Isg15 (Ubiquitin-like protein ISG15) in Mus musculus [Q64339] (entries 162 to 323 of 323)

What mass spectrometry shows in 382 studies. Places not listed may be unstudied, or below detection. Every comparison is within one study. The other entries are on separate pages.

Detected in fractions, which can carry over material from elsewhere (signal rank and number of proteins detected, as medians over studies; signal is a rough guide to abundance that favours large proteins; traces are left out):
* kidney, nuclear extract: no. 1100 of 7200 (1 study)
* bone marrow, cytoplasm: no. 1400 of 7300 (1 study)
* cancer-associated fibroblasts, culture medium: no. 990 of 3400 (1 study)
* brain endothelial cells, extracellular vesicles: no. 1400 of 4900 (1 study)
* liver, cytoplasm: no. 1900 of 6600 (1 study)
* bone marrow, membranes: no. 2400 of 8900 (1 study)

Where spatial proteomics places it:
* cytoplasm: liver

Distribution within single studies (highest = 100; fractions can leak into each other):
* mesangial cells 100, glomerular endothelial cells 37
* cultured microglia 100, microglia 11, BV-2 cells 3
* liver 100, kidney 79, brain 30
* small intestine 100, spleen 36, bone marrow 35, lung 34, down to stomach 6
* sciatic nerve 100, dorsal root ganglion 64, paw skin 17, dorsal spinal cord 13
* fractions of 4T1 cells: large extracellular vesicles 100, small extracellular vesicles 62, 2800 g pellet 56, motile vesicles 49, down to blebbisomes 22

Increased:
* splenic follicular B cells from mice, sorted and activated in culture with anti-IgM and IL-4 for 24 h; Myc knockout vs control: 2.3-fold (n=3)
* aorta segments of adult male Apoe-/- mice; angiotensin II infusion vs saline: 1.7-fold (n=48)
* aorta of Ldlr-deficient mice; high-fat diet vs regular chow diet, 3 months: 1.8-fold (n=4)
* primary B cells from mouse lymph nodes, activated in culture; LPS + IL-4 stimulation vs naive: 12-fold (n=3)
* CD19+ B cells sorted from lymph nodes of adult C57BL/6 mice; LPS and IL-4 (24 h) vs naive: 6.4-fold (n=3)
* single pre-implantation mouse embryos; FOXO inhibitor vs none, both under mTOR inhibitor for 5 days: quantified only in 5 d mTORi + FOXOi (n=4)
* blood plasma of C57BL/6 (Black) mice; 5 days after Trypanosoma brucei brucei infection vs before infection, in control Black mice: 5.9-fold (n=4)
* blood plasma of haptoglobin-knockout mice; 5 days after Trypanosoma brucei brucei infection vs before infection, in haptoglobin-knockout mice: 4.6-fold (n=4)
* FACS-sorted blood progenitor cells from mice; GATA-2 -77 enhancer mutant vs wild type: 3.2-fold (n=3)
* cytoplasmic fraction of bone marrow cells from INR leukemic mice co-cultured with bone marrow endothelial cells; Compound 27 Elovl1 inhibitor (5 days) vs vehicle: 3.7-fold (n=3)
* membrane fraction of bone marrow cells from INR leukemic mice co-cultured with bone marrow endothelial cells; Compound 27 Elovl1 inhibitor (7 days) vs vehicle: 3.6-fold (n=3)
* GM-CSF-induced bone marrow-derived dendritic cells from mice; MHV-A59 infection (16 h) vs mock: 3.5-fold (n=3)
* GM-CSF-induced bone marrow-derived dendritic cells from mice; MHV-A59 infection (24 h) vs mock: 4.5-fold (n=3)
* bone marrow-derived macrophages from mice; LPS (6 h) vs untreated, wild type: 2.4-fold (n=3)
* bone marrow-derived macrophages from mice; LPS (24 h) vs untreated, wild type: 5.2-fold (n=3)
* bone marrow-derived macrophages from mice; LPS (48 h) vs untreated, wild type: 4.9-fold (n=3)
* bone marrow-derived macrophages of C57BL/6 mice differentiated in culture with CSF1; LPS vs untreated: 4.5-fold (n=3)
* conditioned medium (secretome) of cultured c-Rel knockout mouse bone marrow-derived macrophages; M1 polarisation vs M0, c-Rel knockout macrophages: 13-fold (n=4)
* bone marrow-derived macrophages differentiated in vitro with M-CSF from C57BL/6J mice; LPS (10 ng/ml, 24 h) vs untreated: 3.5-fold (n=4)
* brown adipose tissue of adult mice; germline Ucp1 knockout vs wild type: 1.4-fold (n=8)
* cultured Kras-driven mouse cancer cells (PMXS vector control line); 24 h starvation vs untreated: 1.5-fold (n=3)
* mouse CD8 T cells activated and expanded in culture for 8 days; SGC-0946 vs DMSO: 1.8-fold (n=4)
* FFPE colon tissue of mice; DSS colitis vs untreated: 2.6-fold (n=3)
* decellularized extracellular matrix of colon from mice; DSS colitis day 10 vs healthy: 8.8-fold (n=5)
* corpus callosum of mice; lysolecithin lesion at 14 dpi vs no injection: quantified only in 14 dpi (n=5)
* primary cortico-hippocampal neurons from Atg16l1flox:CAG-CreTmx mice cultured in vitro; Atg16l1 knockout (tamoxifen) vs wild type (ethanol): 2.4-fold (n=3)
* in vitro activated cytotoxic T lymphocytes from mouse, maintained in IL-2; Usp30 knockout vs wild type, IL-2 maintained: 2.1-fold (n=4)
* in vitro activated cytotoxic T lymphocytes from mouse, maintained in IL-2; Usp30 knockout vs wild type, both restimulated with anti-CD3 for 4.5 h: 1.9-fold (n=4)
* in vitro activated cytotoxic T lymphocytes from mouse, maintained in IL-2; Usp30 knockout vs wild type, both restimulated with anti-CD3 for 4.5 h plus cycloheximide: 2.4-fold (n=4)
* distal colon of mice; treated vs untreated: 4.5-fold (n=8)
* cultured dorsal root ganglion explants of adult wild-type mice; oxaliplatin (25 uM, 48 h) vs vehicle: 1.6-fold (n=4)
* immortalized mouse embryonic fibroblasts; Clpp knockout vs control, both with non-targeting siRNA: 8.1-fold (n=3)
* immortalized mouse embryonic fibroblasts; Clpp knockout plus Lonp1 knockdown vs control: 5.6-fold (n=3)
* mouse embryonic fibroblasts; CLPP siRNA vs non-targeting control siRNA: 1.7-fold (n=4)
* mouse EPP2 pancreatic cancer cells with doxycycline-induced Cas9; 50 nM rapamycin (40 h) vs DMSO in control cells: 2.1-fold (n=5)
* sorted Lin-Sca1+c-Kit+ hematopoietic stem and progenitor cells from E14.5 fetal liver of mice; Becn1 knockout vs wild type, E14.5: 25-fold (n=4)
* sorted Lin-Sca1+c-Kit+ hematopoietic stem and progenitor cells from E16.5 fetal liver of mice; Becn1 knockout vs wild type, E16.5: 17-fold (n=3)
* mouse Hepa1-6 hepatoma cells; 6-AN/Cys@ZIF-8 (24 h) vs untreated: 2.2-fold (n=4)
* organotypic hippocampal slice cultures from C57BL/6 mouse pups; Sindbis-eGFP vector (72 h) vs PBS injection: quantified only in Sindbis 72 h (n=6)
* hippocampus of mice; anti-GluN1 autoantibody treatment vs control: 2.7-fold (n=10)
* immortalized adult-derived mouse microglial (IMG) cells; LPS (24 h) vs untreated, in wild type cells: 21-fold (n=3)
* immortalized adult-derived mouse microglial (IMG) cells; LPS (24 h) vs untreated, in Kdm5b knockout cells: 22-fold (n=3)
* immortalized bone marrow-derived macrophages (iBMDMs) from mouse; LPS (200 ng/ml, 8 h) vs untreated: 2.2-fold (n=4)
* immortalised bone marrow-derived macrophages (iBMDM) from mice, control sgRNA; LPS (6 h) vs untreated: 2.2-fold (n=4)
* immortalised bone marrow-derived macrophages (iBMDM) from mice, control sgRNA; LPS (12 h) vs untreated: 3-fold (n=4)
* immortalized bone-marrow-derived macrophages from mice; Pam3CSK4 (100 ng/mL, 6 h) vs untreated: 3.3-fold (n=3)
* immortalized bone-marrow-derived macrophages from mice; extracellular Kdo2-lipid A (1 ng/mL, 24 h) vs untreated: 3.2-fold (n=3)
* immortalized bone-marrow-derived macrophages from mice; transfected Kdo2-lipid A (1 ng/mL, 24 h) vs untreated: 2.3-fold (n=3)
* immortalized bone-marrow-derived macrophages from mice; Pam3CSK4 priming then transfected Kdo2-lipid A vs untreated: 6.6-fold (n=3)
* immortalized bone-marrow-derived macrophages from mice; Pam3CSK4 priming then transfected lipid IVa vs untreated: 2.8-fold (n=3)
* immortalized mouse macrophages (wild type); LPS (6 h) vs untreated: quantified only in WT LPS 6 h (n=3)
* immortalized mouse macrophages (wild type); LPS (24 h) vs untreated: quantified only in WT LPS 24 h (n=3)
* immortalized mouse macrophages with CRISPR MARCKS knockout; LPS (6 h) vs untreated, in MARCKS knockout cells: quantified only in KO LPS 6 h (n=3)
* immortalized mouse macrophages with CRISPR MARCKS knockout; LPS (24 h) vs untreated, in MARCKS knockout cells: quantified only in KO LPS 24 h (n=3)
* J774.2 mouse macrophage cells; Mycobacterium tuberculosis infection (MOI 5, 24 h) vs uninfected: 6.7-fold (n=3)
* kidney of adult mice; unilateral ureteral obstruction vs sham operation: 20-fold (n=5)
* kidney of C57BL/6J mice; 4 weeks vs 1 week of age: 1.7-fold (n=10)
* kidney of adult male C57BL/6 mice; sepsis-associated acute kidney injury vs sepsis without kidney injury, both 24 h after LPS: 2.2-fold (n=6)
* left ventricle of adult mice; high-fat diet, L-NAME and chronic hypoxia vs standard chow diet: 2.1-fold (n=5)
* left ventricle of adult mice; chronic hypoxia added to high-fat diet and L-NAME vs high-fat diet and L-NAME alone: 2.4-fold (n=5)
* leukemia stem cell-enriched GFP+Kit+ bone marrow cells from mice transplanted with LSK cells transduced with an oncogene; AML1-ETO-driven vs MLL-AF9-driven leukemia: 5.7-fold (n=4)
* Lin-negative leukemia stem cells sorted from spleens of leukemic mice; Slc6a6 (TauT) knockout vs wild type: 2-fold (n=5)
* mitochondria isolated from liver of adult C3H/HeJ mice; DEN-induced tumor vs saline-treated liver: 2.5-fold (n=8)
* mitochondria isolated from liver of adult C3H/HeJ mice; DEN-induced tumor vs nontumor tissue of DEN-treated mice: 2.1-fold (n=9)
* liver of BALB/c nude mice; SEKI melanoma xenograft cachexia vs tumour-free controls, females: 1.3-fold (n=2)
* liver of mice; CDAHFD vs regular chow: 2.4-fold (n=6)
* liver of mice fed a choline-deficient, L-amino acid-defined, high-fat diet; CGI-58 ASO vs control ASO, both on CDAHFD: 1.9-fold (n=6)
* liver of mice; HPRT1 DsiRNA lipid nanoparticles vs no lipid nanoparticles, wild type: 22-fold (n=3)
* liver of mice; HPRT1 DsiRNA lipid nanoparticles vs no lipid nanoparticles, LDLR knockout: 15-fold (n=3)
* liver of adult male C57BL/6J mice; high-fat diet vs normal chow diet: 1.9-fold (n=2)
* liver of mice; advanced NASH (fibrotic) vs normal: 1.9-fold (n=8)
* cytoplasmic fraction of livers from 3-month-old C57BL/6 mice; hepatocyte-specific Atg7 knockout vs control: 17-fold
* cytoplasmic fraction of livers from 3-month-old C57BL/6 mice; hepatocyte Atg7 knockout with p62 S351A vs control: 9.1-fold
* cytoplasmic fraction of livers from 3-month-old C57BL/6 mice; hepatocyte Atg7 knockout with p62 T352A vs control: 14-fold
* liver of mice; high-fat diet vs normal chow diet: 1.6-fold (n=8)
* lungs of 22-week-old C57BL/6J mice; H5N1 NS1 mutant (7 d) vs mock: quantified only in H5N1 NS1 7 d (n=3)
* lung of adult male C57BL/6 mice; LPS vs saline control: 3-fold (n=3)
* lung of adult male C57BL/6 mice; LPS plus insulin vs saline control: 2.3-fold (n=3)
* mouse macrophages in culture; Neisseria OMVs (50 µg/mL, 24 h) vs PBS: 27-fold (n=3)
* macrophages differentiated in culture from mouse Hoxb8 progenitors with M-CSF; LPS (100 ng/ml, 24 h) vs untrained: 32-fold (n=4)
* macrophages differentiated in culture from mouse Hoxb8 progenitors with M-CSF; poly(I:C) (10 µg/ml, 24 h) vs untrained: 36-fold (n=4)
* cultured primary mouse mast cells; IgE and IL-33 vs untreated: 1.6-fold (n=4)
* cultured primary mouse mast cells; IL-4 and IL-33 vs untreated: 1.5-fold (n=4)
* cultured primary mouse mast cells; IgE, IL-4 and IL-33 vs untreated: 1.6-fold (n=4)
* CD11b-positive microglia isolated from cerebrum of mice; APP NL-G-F knock-in vs wild type, 12 months old: 2.5-fold (n=3)
* acutely isolated (CD11b MACS) microglia from mice; Cln3Δex7/8 homozygous vs control, at 12 months of age: 1.6-fold (n=4)
* FACS-sorted microglia from brains of adult C57BL/6 mice; human P301L tau AAV vs control AAV, without prior alcohol: 2.7-fold (n=15)
* MutuDC dendritic cell line from mouse; CpG vs mock: 15-fold (n=3)
* MutuDC dendritic cell line from mouse; bafilomycin A1 vs mock: 1.7-fold (n=3)
* neural retina of mice at postnatal day 18; rd10 (vehicle-treated) vs normal C57BL/6J: 5.6-fold (n=4)
* primary hepatocytes isolated from liver of adult male C57BL/6NTac mice and 2D-cultured vs liver of adult male C57BL/6NTac mice; 24 h 2D culture of primary hepatocytes vs whole liver: 8.3-fold (n=8)
* proximal colon of mice; treated vs untreated: 3.1-fold (n=8)
* mouse RAW264.7 macrophage cell line; IFN-γ and LPS (24 h) vs untreated: 18-fold (n=3, technical repeats)
* RAW264.7-Dox-Cas9 mouse macrophage cells with Cas9 induced by doxycycline; LPS vs untreated, in ROSA control knockout cells: 11-fold (n=3)
* right ventricle of adult mice; high-fat diet, L-NAME and chronic hypoxia vs standard chow diet: 2.8-fold (n=4)
* right ventricle of adult mice; chronic hypoxia vs standard chow diet (normoxia): 2.3-fold (n=4)
* sciatic nerve of C57BL/6J mice; 14-week-old vs 4-week-old females: 1.9-fold (n=3)
* spleen of C57BL/6J mice; 4 weeks vs 1 week of age: 2-fold (n=10)
* superior mesenteric artery of 14-week-old mice; smooth muscle-specific LRP1 knockout vs wild type: quantified only in LRP1 knockout (n=4)

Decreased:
* conditioned medium of lethally irradiated mouse 3T3-J2 fibroblast feeder cells; low-quality vs standard-quality feeder layer, medium at 6 h: quantified only in SQ 6 h (n=3)
* conditioned medium of lethally irradiated mouse 3T3-J2 fibroblast feeder cells; low-quality vs standard-quality feeder layer, medium at 16 h: quantified only in SQ 16 h (n=3)
* primary B cells from mouse lymph nodes; activated vs naive: 2.3-fold (n=3)
* splenic CD23+ B cells from mice, purified and stimulated in vitro; TLR9 ligand added vs none, in wild-type B cells stimulated with anti-IgM and anti-CD40: 1.4-fold (n=4)
* B cells purified from lymph nodes of adult C57BL/6 mice; anti-CD40 (40 h) vs naive: 2-fold (n=3)
* B cells purified from lymph nodes of adult C57BL/6 mice; anti-CD40 + IL-4 (40 h) vs naive: 2.7-fold (n=3)
* B cells purified from lymph nodes of adult C57BL/6 mice; anti-IgM + anti-CD40 + IL-4 (40 h) vs naive: 1.7-fold (n=3)
* B cells purified from lymph nodes of adult C57BL/6 mice; anti-IgM + IL-4 (40 h) vs naive: 1.6-fold (n=3)
* blood serum of adult male C57BL/6JCrl mice; adenine-induced chronic kidney disease vs control diet, both vehicle-treated: 1.7-fold (n=5)
* bone marrow-derived macrophages differentiated in vitro with M-CSF from C57BL/6J mice; LPS plus dexamethasone vs LPS alone (24 h): 1.7-fold (n=4)
* Ly6C-high CD11b-low monocytes (homeostatic osteoclast precursors) sorted from bone marrow of mice; chronic inflammation vs control, in CD11b-low precursors: 1.6-fold (n=4)
* C2C12 mouse myoblast cells; Zbed6 knockout vs wild type: 2.6-fold
* primary CD4+ T cells from mice transduced with an empty vector; CD3/CD28 activation for 48 h vs non-stimulated, empty vector: 2.2-fold (n=4)
* activated CD8+ T cells from mice; NAE1 knockout vs wild type: quantified only in Wild type (n=4)
* CD8+ T cells from wild-type mice; CD3/CD28 stimulation for 48 h vs not stimulated, Foxk1 knockout: 5.5-fold (n=4)
* in vitro activated cytotoxic T lymphocytes from mouse, maintained in IL-2; cycloheximide vs none, during 4.5 h anti-CD3 restimulation, wild type: 2-fold (n=4)
* medium conditioned for 24 h by gonadal white adipose tissue adipocytes from high-fat-diet-fed mice; medium from Atg7 knockout adipocytes vs medium from wild type adipocytes, both on high-fat diet: 4.3-fold (n=4)
* heart tissue of mice; heterozygous Chchd10 mutant knock-in vs wild type: 1.3-fold (n=4)
* mouse HL-1 cardiomyocyte cells; hypoxia (10% O2) 24 h vs normoxia: 2.4-fold (n=3)
* mouse HL-1 cardiomyocyte cells; hypoxia (10% O2) 48 h vs normoxia: 3-fold (n=3)
* Hoxb8-immortalized myeloid progenitors from C57BL/6 mice differentiated into macrophages in culture; CCDC134 knockout vs control sgRen: 3.4-fold (n=4)
* immortalized adult-derived mouse microglial (IMG) cells; Kdm5b knockout pool vs wild type: 1.8-fold (n=3)
* immortalized adult-derived mouse microglial (IMG) cells; Kdm5b knockout pool vs wild type, both untreated: 2.4-fold (n=3)
* immortalized adult-derived mouse microglial (IMG) cells; Kdm5b knockout pool vs wild type, both with 50 mM ethanol for 24 h: 2.4-fold (n=3)
* immortalized adult-derived mouse microglial (IMG) cells; Kdm5b knockout pool vs wild type, both with LPS for 24 h: 2.1-fold (n=3)
* immortalized bone marrow-derived macrophages (iBMDMs) from mouse; norbergenin (50 µM, 1 h) pretreatment before LPS vs LPS alone: 2.6-fold (n=4)
* inguinal white adipose tissue of adult male C57BL/6J mice; high-fat diet-induced obesity vs chow-fed control: 1.5-fold (n=5)
* mouse MBEC4 brain microvascular endothelial cells; low arginine vs normal arginine medium, both with DMSO: 2.1-fold (n=3)
* mouse MBEC4 brain microvascular endothelial cells; low arginine vs normal arginine medium, both with GCN2iB: 1.8-fold (n=3)
* mouse RAW264.7 macrophage cell line; IL-4 (48 h) vs untreated: 2.1-fold (n=3, technical repeats)
* sorted blood reticulocytes of mice; Ube2h conditional knockout (Vav1-Cre) vs wild type: 1.9-fold (n=3)
* splenic B cells from adult C57BL/6J mice; fluvastatin pre-treatment vs none, both LPS + IL-4 in normal medium: 1.6-fold (n=4)
* splenic B cells from adult C57BL/6J mice; fluvastatin pre-treatment vs none, both LPS + IL-4 in cholesterol-free medium: 2.1-fold (n=4)
* flow-sorted splenic CD4+ T cells from Plasmodium chabaudi-infected mice at day 6 of infection; activated (CD11a-positive) vs control (CD11a-negative) CD4+ T cells, in wild-type mice: 3.2-fold (n=3)
* flow-sorted splenic CD4+ T cells from Plasmodium chabaudi-infected mice at day 6 of infection; activated (CD11a-positive) vs control (CD11a-negative) CD4+ T cells, in P2rx7 knockout mice: 2.6-fold (n=3)

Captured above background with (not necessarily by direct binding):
* affinity pull-downs from cultured mouse cells; TBK1 pull-down vs GFP alone: quantified only in TBK1 bait (n=8)

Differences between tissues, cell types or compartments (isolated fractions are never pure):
* extracellular vesicles from mouse 4T1 breast cancer cells; MoVes vs large EVs: 2.4-fold lower (n=3)
* Mus musculus bone marrow monocytes; CD11b-high vs CD11b-low precursors, both from control mice: 2.4-fold higher (n=4)
* Mus musculus; isolated brain endothelial cells vs full brain tissue: 33-fold higher (n=4)
* Salmonella-infected cecal mucosa of adult C57BL/6 mice, laser-capture microdissected, day 3 after infection; FnBPA5-positive vs FnBPA5-negative regions: 3.5-fold higher (n=4)
* Mus musculus; dorsal spinal cord vs dorsal root ganglia: 4.8-fold lower (n=6)
* Mus musculus; kidney vs brain: 2.6-fold higher (n=2)
* Mus musculus nuclear extract; kidney vs liver, ZT10: 3.8-fold lower (n=3)
* heart tissue of mice; left atrium vs left ventricle: 2.2-fold higher (n=3)
* Mus musculus; liver vs brain: 3.3-fold higher (n=2)
* Mus musculus nuclear extract; lung vs liver, ZT7: 2.8-fold higher (n=3)
* Mus musculus nuclear extract; lung vs liver, ZT10: 1.7-fold higher (n=3)
* Mus musculus; mesangial cells vs endothelial cells: 2.7-fold higher (n=5)
* Mus musculus T-cell blasts; CD8+ vs CD4+ T-cell blast lysate: 3.9-fold higher (n=3)

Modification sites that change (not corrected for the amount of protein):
* K141 ubiquitylation (GlyGly on lysine) (Q64339): tibialis anterior muscle of adult C57BL/6 mice electroporated with plasmid; MuRF1 overexpression vs empty vector control: 1.6-fold higher (n=4)